**Hordeum vulgare M0Z2X3 – Phosphoglycerate kinase**

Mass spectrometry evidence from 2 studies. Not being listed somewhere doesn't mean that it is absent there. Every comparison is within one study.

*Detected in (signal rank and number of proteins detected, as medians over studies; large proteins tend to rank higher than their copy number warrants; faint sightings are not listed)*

  shoot — #28 of 1800 (1 study)
  root — #300 of 1900 (1 study)
  root tip — #730 of 3900 (1 study)

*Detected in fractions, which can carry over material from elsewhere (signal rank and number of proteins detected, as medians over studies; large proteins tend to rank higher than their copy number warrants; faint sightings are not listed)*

  root tip, chromosome-depleted fraction — #1000 of 4200 (1 study)
  root tip, chromosomes — #980 of 3400 (1 study)

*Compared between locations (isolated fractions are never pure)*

  shoot vs root, untreated — Hordeum vulgare — 7.9× higher (n=3)